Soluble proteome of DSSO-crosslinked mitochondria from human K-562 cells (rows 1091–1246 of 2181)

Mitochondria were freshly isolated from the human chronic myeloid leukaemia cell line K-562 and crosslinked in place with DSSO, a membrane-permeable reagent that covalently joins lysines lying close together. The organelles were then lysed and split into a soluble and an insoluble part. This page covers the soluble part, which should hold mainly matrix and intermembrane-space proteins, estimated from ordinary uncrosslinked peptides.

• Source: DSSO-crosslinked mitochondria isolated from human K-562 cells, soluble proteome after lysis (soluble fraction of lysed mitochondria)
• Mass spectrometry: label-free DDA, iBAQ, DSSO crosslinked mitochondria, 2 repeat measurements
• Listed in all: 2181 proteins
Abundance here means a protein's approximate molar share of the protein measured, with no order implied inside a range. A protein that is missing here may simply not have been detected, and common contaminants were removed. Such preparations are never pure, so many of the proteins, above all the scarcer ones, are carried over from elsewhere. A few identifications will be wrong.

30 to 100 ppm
Gene	Accession	Description	Known location
ACP1	P24666	Low molecular weight phosphotyrosine protein phosphatase	cytoplasm
AHCY	P23526	Adenosylhomocysteinase	cytoplasm and melanosome
APOOL	Q6UXV4	MICOS complex subunit MIC27	mitochondrion
ATP13A1	Q9HD20	Endoplasmic reticulum transmembrane helix translocase	endoplasmic reticulum
BCL2L13	Q9BXK5	Bcl-2-like protein 13	mitochondrion and nucleus
CCDC134	Q9H6E4	Coiled-coil domain-containing protein 134	endoplasmic reticulum and secreted
CTSS	P25774	Cathepsin S	lysosome and secreted
DEGS1	O15121	Sphingolipid delta(4)-desaturase DES1	mitochondrion and endoplasmic reticulum
DNAJC1	Q96KC8	DnaJ homolog subfamily C member 1	endoplasmic reticulum and nucleus
DUT	P33316	Deoxyuridine 5'-triphosphate nucleotidohydrolase, mitochondrial	nucleus and mitochondrion
ECM1	Q16610	Extracellular matrix protein 1	secreted and extracellular space
ELAVL1	Q15717	ELAV-like protein 1	cytoplasm and nucleus
EPCAM	P16422	Epithelial cell adhesion molecule	lateral cell membrane and cell junction
ERGIC1	Q969X5	Endoplasmic reticulum-Golgi intermediate compartment protein 1	endoplasmic reticulum and Golgi
ETHE1	O95571	Persulfide dioxygenase ETHE1, mitochondrial	cytoplasm and nucleus
FAM3A	P98173	Protein FAM3A	secreted
FARS2	O95363	Phenylalanine--tRNA ligase, mitochondrial	mitochondrion
GAA	P10253	Lysosomal alpha-glucosidase	lysosome
GNA13	Q14344	Guanine nucleotide-binding protein subunit alpha-13	cell membrane and melanosome
GNAI2	P04899	Guanine nucleotide-binding protein G(i) subunit alpha-2	cytoplasm and cytoskeleton
GOLGA7	Q7Z5G4	Golgin subfamily A member 7	Golgi
GPAA1	O43292	GPI-anchor transamidase component GPAA1	endoplasmic reticulum
GTPBP3	Q969Y2	5-taurinomethyluridine-[tRNA] synthase subunit GTPB3, mitochondrial	mitochondrion and cytoplasm
HINT3	Q9NQE9	Adenosine 5'-monophosphoramidase HINT3	cytoplasm and nucleus
HNRNPA3	P51991	Heterogeneous nuclear ribonucleoprotein A3	nucleus
HNRNPD	Q14103	Heterogeneous nuclear ribonucleoprotein D0	nucleus and cytoplasm
JAGN1	Q8N5M9	Protein jagunal homolog 1	endoplasmic reticulum
KRT19	P08727	Keratin, type I cytoskeletal 19	
LASP1	Q14847	LIM and SH3 domain protein 1	cytoplasm and cell cortex
LBR	Q14739	Delta(14)-sterol reductase LBR	nucleus and endoplasmic reticulum
LIAS	O43766	Lipoyl synthase, mitochondrial	mitochondrion
METTL17	Q9H7H0	Ribosome assembly protein METTL17, mitochondrial	mitochondrion
MGST3	O14880	Glutathione S-transferase 3, mitochondrial	mitochondrion
MTERF1	Q99551	Transcription termination factor 1, mitochondrial	mitochondrion
MYO1D	O94832	Unconventional myosin-Id	cytoplasm and perikaryon
NDUFB7	P17568	NADH dehydrogenase [ubiquinone] 1 beta subcomplex subunit 7	mitochondrion
NDUFB8	O95169	NADH dehydrogenase [ubiquinone] 1 beta subcomplex subunit 8, mitochondrial	mitochondrion
NECTIN2	Q92692	Nectin-2	cell membrane
NEU1	Q99519	Sialidase-1	lysosome and cell membrane
PCCA	P05165	Propionyl-CoA carboxylase alpha chain, mitochondrial	mitochondrion
POGLUT1	Q8NBL1	Protein O-glucosyltransferase 1	endoplasmic reticulum
PRKAR2A	P13861	cAMP-dependent protein kinase type II-alpha regulatory subunit	cytoplasm and cell membrane
PRSS21	Q9Y6M0	Testisin	cell membrane
PTCD2	Q8WV60	Pentatricopeptide repeat-containing protein 2, mitochondrial	mitochondrion
QDPR	P09417	Dihydropteridine reductase	
RBMX/RBMXL1/RBMXL2	P38159	RNA-binding motif protein, X chromosome	nucleus
SAMM50	Q9Y512	Sorting and assembly machinery component 50 homolog	mitochondrion and cytoplasm
SCAMP3	O14828	Secretory carrier-associated membrane protein 3	membrane
SCAMP4	Q969E2	Secretory carrier-associated membrane protein 4	membrane
SCO1	O75880	Protein SCO1 homolog, mitochondrial	mitochondrion
SCP2	P22307	Sterol carrier protein 2	peroxisome and cytoplasm
SEC24C	P53992	Protein transport protein Sec24C	cytoplasmic vesicle and copii-coated vesicle membrane
SEPTIN5	Q99719	Septin-5	cytoplasm and cytoskeleton
SIRT3	Q9NTG7	NAD-dependent protein deacetylase sirtuin-3, mitochondrial	mitochondrion
SLC12A2	P55011	Solute carrier family 12 member 2	basolateral cell membrane
STXBP3	O00186	Syntaxin-binding protein 3	cytoplasm and cytosol
TEFM	Q96QE5	Transcription elongation factor, mitochondrial	mitochondrion
TM9SF2	Q99805	Transmembrane 9 superfamily member 2	endosome membrane and Golgi
TMEM214	Q6NUQ4	Transmembrane protein 214	endoplasmic reticulum
TOR1AIP2	Q8NFQ8	Torsin-1A-interacting protein 2	endoplasmic reticulum and nucleus
TOR3A	Q9H497	Torsin-3A	cytoplasm and endoplasmic reticulum
UBE2N/UBE2NL	P61088	Ubiquitin-conjugating enzyme E2 N	nucleus and cytoplasm
UQCC1	Q9NVA1	Ubiquinol-cytochrome c reductase complex assembly factor 1	mitochondrion and cytoplasmic vesicle
USO1	O60763	General vesicular transport factor p115	cytoplasm and cytosol
WDR83OS	Q9Y284	PAT complex subunit Asterix	endoplasmic reticulum

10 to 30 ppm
Gene	Protein id	Name	Known location
ACSL4	O60488	Long-chain-fatty-acid--CoA ligase 4	mitochondrion and peroxisome
ACTA1/ACTC1/ACTA2/…	P68133	Actin, alpha skeletal muscle	cytoplasm and cytoskeleton
AGPS	O00116	Alkyldihydroxyacetonephosphate synthase, peroxisomal	peroxisome
AKR7A2	O43488	Aflatoxin B1 aldehyde reductase member 2	mitochondrion and Golgi
ARF6	P62330	ADP-ribosylation factor 6	cytoplasm and cytosol
ARHGDIA	P52565	Rho GDP-dissociation inhibitor 1	cytoplasm
ARL15	Q9NXU5	ADP-ribosylation factor-like protein 15	
ARMC1	Q9NVT9	Armadillo repeat-containing protein 1	cytoplasm and mitochondrion
ATP6V1H	Q9UI12	V-type proton ATPase subunit H	cytoplasmic vesicle and clathrin-coated vesicle membrane
ATRAID	Q6UW56	All-trans retinoic acid-induced differentiation factor	nucleus and cell membrane
BST2	Q10589	Bone marrow stromal antigen 2	Golgi and cell membrane
CAPZB	P47756	F-actin-capping protein subunit beta	cytoplasm and cytoskeleton
CCT8	P50990	T-complex protein 1 subunit theta	cytoplasm and cytoskeleton
CHPT1	Q8WUD6	Cholinephosphotransferase 1	Golgi
CNBP	P62633	CCHC-type zinc finger nucleic acid binding protein	nucleus and cytoplasm
COA1	Q9GZY4	Cytochrome c oxidase assembly factor 1 homolog	mitochondrion
CSTB	P04080	Cystatin-B	cytoplasm and nucleus
CYB5A	P00167	Cytochrome b5	endoplasmic reticulum and microsome membrane
DDAH2	O95865	Putative hydrolase DDAH2	cytoplasm and mitochondrion
ECHDC1	Q9NTX5	Ethylmalonyl-CoA decarboxylase	cytoplasm and cytosol
EDEM3	Q9BZQ6	ER degradation-enhancing alpha-mannosidase-like protein 3	endoplasmic reticulum
EGFL7	Q9UHF1	Epidermal growth factor-like protein 7	secreted and extracellular space
EIF4H	Q15056	Eukaryotic translation initiation factor 4H	cytoplasm and perinuclear region
ERH	P84090	Enhancer of rudimentary homolog	nucleus
FADS1	O60427	Acyl-CoA (8-3)-desaturase	endoplasmic reticulum and mitochondrion
FAM210A	Q96ND0	Protein FAM210A	membrane and mitochondrion
FKBP3	Q00688	Peptidyl-prolyl cis-trans isomerase FKBP3	nucleus
FRRS1	Q6ZNA5	Ferric-chelate reductase 1	membrane
GALNT1	Q10472	Polypeptide N-acetylgalactosaminyltransferase 1	Golgi and secreted
GHDC	Q8N2G8	GH3 domain-containing protein	endoplasmic reticulum and nucleus
GOLT1B	Q9Y3E0	Vesicle transport protein GOT1B	Golgi
GOSR1	O95249	Golgi SNAP receptor complex member 1	Golgi
HNRNPH1	P31943	Heterogeneous nuclear ribonucleoprotein H	nucleus and nucleoplasm
HNRNPK	P61978	Heterogeneous nuclear ribonucleoprotein K	cytoplasm and nucleus
HNRNPL	P14866	Heterogeneous nuclear ribonucleoprotein L	nucleus and nucleoplasm
HNRNPM	P52272	Heterogeneous nuclear ribonucleoprotein M	nucleus and nucleolus
HNRNPU	Q00839	Heterogeneous nuclear ribonucleoprotein U	nucleus and chromosome
HSPA13	P48723	Heat shock 70 kDa protein 13	microsome and endoplasmic reticulum
HSPA4	P34932	Heat shock 70 kDa protein 4	cytoplasm
ICMT	O60725	Protein-S-isoprenylcysteine O-methyltransferase	endoplasmic reticulum
IDI1	Q13907	Isopentenyl-diphosphate Delta-isomerase 1	peroxisome
IGF2R	P11717	Cation-independent mannose-6-phosphate receptor	Golgi and endosome membrane
IQGAP2	Q13576	Ras GTPase-activating-like protein IQGAP2	
IST1	P53990	IST1 homolog	cytoplasmic vesicle and cytoplasm
LNPK	Q9C0E8	Endoplasmic reticulum junction formation protein lunapark	endoplasmic reticulum
LUC7L2	Q9Y383	Putative RNA-binding protein Luc7-like 2	nucleus and nucleoplasm
MBOAT7	Q96N66	Membrane-bound acylglycerophosphatidylinositol O-acyltransferase MBOAT7	endoplasmic reticulum
METTL15	A6NJ78	12S rRNA N(4)-cytidine methyltransferase METTL15	mitochondrion
NAP1L1	P55209	Nucleosome assembly protein 1-like 1	nucleus and melanosome
NDUFA1	O15239	NADH dehydrogenase [ubiquinone] 1 alpha subcomplex subunit 1	mitochondrion
NME6	O75414	Nucleoside diphosphate kinase 6	
NT5C3A	Q9H0P0	Cytosolic 5'-nucleotidase 3A	cytoplasm and endoplasmic reticulum
NUDT9	Q9BW91	ADP-ribose pyrophosphatase, mitochondrial	mitochondrion
OPA3	Q9H6K4	Optic atrophy 3 protein	mitochondrion
OSBPL8	Q9BZF1	Oxysterol-binding protein-related protein 8	endoplasmic reticulum and nucleus
OXA1L	Q15070	Mitochondrial inner membrane protein OXA1L	mitochondrion
PDF	Q9HBH1	Peptide deformylase, mitochondrial	mitochondrion
PEX14	O75381	Peroxisomal membrane protein PEX14	peroxisome
PICALM	Q13492	Phosphatidylinositol-binding clathrin assembly protein	cell membrane and membrane
PIGK	Q92643	GPI-anchor transamidase	endoplasmic reticulum
PODXL	O00592	Podocalyxin	apical cell membrane and cell projection
PREB	Q9HCU5	Guanine nucleotide-exchange factor SEC12	endoplasmic reticulum and nucleus
PSMA1	P25786	Proteasome subunit alpha type-1	cytoplasm and nucleus
PSMB2	P49721	Proteasome subunit beta type-2	cytoplasm and nucleus
PTDSS2	Q9BVG9	Phosphatidylserine synthase 2	endoplasmic reticulum
PTGR3	Q8N4Q0	Prostaglandin reductase 3	peroxisome
PTRH1	Q86Y79	Peptidyl-tRNA hydrolase	
QTRT1	Q9BXR0	Queuine tRNA-ribosyltransferase catalytic subunit 1	cytoplasm and mitochondrion
RAB8B	Q92930	Ras-related protein Rab-8B	cell membrane and cytoplasmic vesicle
RER1	O15258	Protein RER1	Golgi
RPS15	P62841	Small ribosomal subunit protein uS19	cytoplasm
SCO2	O43819	Protein SCO2 homolog, mitochondrial	mitochondrion
SEL1L	Q9UBV2	Protein sel-1 homolog 1	endoplasmic reticulum
SLC30A1	Q9Y6M5	Proton-coupled zinc antiporter SLC30A1	cell membrane and basolateral cell membrane
SLC7A5	Q01650	Large neutral amino acids transporter small subunit 1	apical cell membrane and cell membrane
SNRPD1	P62314	Small nuclear ribonucleoprotein Sm D1	cytoplasm and cytosol
SNX3	O60493	Sorting nexin-3	early endosome and cytoplasmic vesicle
SPPL2A	Q8TCT8	Signal peptide peptidase-like 2A	late endosome membrane and lysosome
SPTA1	P02549	Spectrin alpha chain, erythrocytic 1	cytoplasm and cytoskeleton
ST13/ST13P4/ST13P5	P50502	Hsc70-interacting protein	cytoplasm
STIP1	P31948	Stress-induced-phosphoprotein 1	cytoplasm and nucleus
TCP1	P17987	T-complex protein 1 subunit alpha	cytoplasm and cytosol
TMEM160	Q9NX00	Transmembrane protein 160	mitochondrion
TMEM97	Q5BJF2	Sigma intracellular receptor 2	rough endoplasmic reticulum membrane and nucleus
TMLHE	Q9NVH6	Trimethyllysine dioxygenase, mitochondrial	mitochondrion
TMX3	Q96JJ7	Protein disulfide-isomerase TMX3	endoplasmic reticulum
TRNT1	Q96Q11	CCA tRNA nucleotidyltransferase 1, mitochondrial	mitochondrion and cytoplasm
TUBA1C	Q9BQE3	Tubulin alpha-1C chain	cytoplasm and cytoskeleton
UBAC2	Q8NBM4	Ubiquitin-associated domain-containing protein 2	endoplasmic reticulum
UBE2D3/UBE2D2	P61077	Ubiquitin-conjugating enzyme E2 D3	cell membrane and endosome membrane
YIF1B	Q5BJH7	Protein YIF1B	endoplasmic reticulum and Golgi